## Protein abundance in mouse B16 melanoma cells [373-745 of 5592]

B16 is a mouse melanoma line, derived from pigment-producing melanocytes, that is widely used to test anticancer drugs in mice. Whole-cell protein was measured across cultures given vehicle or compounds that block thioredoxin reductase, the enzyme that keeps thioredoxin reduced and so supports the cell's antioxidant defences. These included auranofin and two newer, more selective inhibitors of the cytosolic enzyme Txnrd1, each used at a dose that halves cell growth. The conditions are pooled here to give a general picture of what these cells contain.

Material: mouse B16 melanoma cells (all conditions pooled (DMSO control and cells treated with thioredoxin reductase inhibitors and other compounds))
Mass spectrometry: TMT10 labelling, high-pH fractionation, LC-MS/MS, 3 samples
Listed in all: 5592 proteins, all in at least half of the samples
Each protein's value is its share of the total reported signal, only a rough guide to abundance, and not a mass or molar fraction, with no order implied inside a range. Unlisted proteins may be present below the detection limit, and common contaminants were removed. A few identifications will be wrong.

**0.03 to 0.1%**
Aacs; Abcd3; Abce1; Acadl; Acadvl; Acat1; Acin1; Aco1; Acsf2; Actn1; Actr2; Adh5; Adsl; Agl; Ahnak2; Ahsa1; Aimp1; Ak2; Aldh18a1; Aldh1l1; Aldh9a1; Anxa1; Ap1b1; Ap2m1; Api5; Arf1; Arhgdib; Arhgef2; Arpc1b.
Arpc2; Asns; Atp13a1; Atp1b3; Atp5f1c; Atp5pb; Atp5pd; Atp6v0a1; Atp6v1e1; Atp6v1h; Atxn2l; Bpnt1; Bzw1; Bzw2; Calu; Cand2; Capn2; Caprin1; Capzb; Casp8; Cd2ap; Cdc37; Ckb; Cluh; Cmtr1; Cnn3; Cops2; Cops4; Coro1c.
Coro7; Cs; Csrp1; Ctnna1; Ctnnd1; Ctsd; Cul3; Cul4b; Cul5; Cyb5r3; Dct; Ddx17; Ddx18; Ddx23; Ddx39b; Ddx42; Ddx6; Dhx30; Dlat; Dmxl2; Dnaja1; Dnajc2; Dnajc3; Dnajc7; Dnm1l; Dnm2; Dnmt1; Dock7; Dpp3.
Echs1; Eif2a; Eif2s3x/Eif2s3y; Eif3d; Eif3e; Eif3f; Eif3g; Eif3h; Eif3i; Eif5; Elp1; Emc1; Eml2; Ephx1; Erlin2; Etfa; Ezr; Fabp5; FAM120A; Farsb; Fdps; Fermt2; Fkbp9; Ftl1; Fubp1; Fxr2; G3bp1; Ganab; Gapvd1.
Gbf1; Gemin5; Gfm1; Glrx3; Glud1; Gm20425; Gm49804; Gnas; Gnpda1; Gpd2; Gpnmb; Gstm1; Gtpbp4; Gusb; Hadhb; Hars1; Hcfc1; Hdgf; Hectd1; Hgs; Hmgb1; Hmox1; Hnrnpd; Hnrnpf; Hnrnph1; Hnrnpll; Hnrnpul2; Hp1bp3; Hsd17b12.
Hsd17b4; Hspa14; Hspa4l; Huwe1; Iars2; Idh3a; Ilf3; Impdh2; Ipo7; Ipo9; Itgav; Itgb1; Ivd; Kntc1; Lap3; Larp1; Ldhb; Letm1; Lig1; Lima1; Luc7l3; Map1b; Map2k1; Mapk1; Mars1; Matr3; Mcm7; Me1; Mia2.
Mroh1; Msh2; Msh6; Mta1; Mta2; Mtap; Mtdh; Myef2; Myo1b; Myo1c; Naglu; Nampt; Nars1; Nasp; Ncapg; Ncaph; Ndufs1; Nemf; Nes; Nolc1; Nono; Nop2; Nop56; Nsun2; Nup133; Nup153; Nup155; Nup214; Nup98.
Oat; Oga; Opa1; P10404 (MLV-related proviral Env polyprotein); Pacsin2; Pafah1b1; Paics; Pak2; Park7; Pbrm1; Pdcd11; Pdha1; Pds5a; Pds5b; Pfkl; Pgm2; Phb1; Phb2; Picalm; Plin3; Plxnb2; Polr2b; Ppa1; Ppm1g; Ppp1r12a; Ppp2r2a; Ppp2r5d; Ppp4r3a; Ppp5c.
Prdx2; Prkar1a; Prmt1; Prpf40a; Prpf6; Psat1; Psip1; Psma1; Psma3; Psma4; Psma5; Psma6; Psmb5; Psmc1; Psmc4; Psmc6; Psmd13; Ptges3; Ptpn23; Puf60; Pygb; Qars1; Rab11b; Rab1a; Rab6a; Rabgap1; Rad50; Raly; Rangap1.
Rbmxl1; Rnh1; Rnpep; Rpa1; Rpap3; Rpl10/Rpl10l; Rpl10a; Rpl11; Rpl13; Rpl13a; Rpl15; Rpl17; Rpl18a; Rpl26; Rpl28; Rpl30; Rpl32; Rpl34; Rpl35a; Rpl8; Rplp0; Rpn2; Rps11; Rps12; Rps13; Rps15a; Rps16; Rps18; Rps6.
Rpsa; Ruvbl1; Sacm1l; Sae1; Samm50; Sart3; Scfd1; Scpep1; Scyl1; Sec23b; Sec24c; Septin2; Septin7; Serbp1; Serpinb6; Sf3a1; Sf3b2; Sgpl1; Slc25a3; Slc25a4; Slc3a2; Smarca4; Snx2; Son; Spag9; Srp68; Srpra; Srrm2; Srrt.
Srsf1; Srsf3; Ssrp1; St13; Strap; Sucla2; Supt5h; Supt6h; Swap70; Tardbp; Tbcd; Tcea1; Tcof1; Thop1; Thrap3; Tjp1; Tjp2; Tln2; Tmem214; Tmpo; Tnpo1; Tomm70; Tpm3; Tpt1; Trap1; Trip11; Trip12; Trnt1; Tubb5.
Txn; Txnrd1; Uba6; Ubap2l; Ubr2; Ubtf; Ufl1; Uqcrc1; Uqcrc2; Usp14; Usp47; Usp7; Vapa; Vat1; Vdac2; Vps13c; Washc5; Xrcc5; Xrcc6; Ywhah; Ywhaq; Zc3hav1; Zfp638; Zfr; Zw10.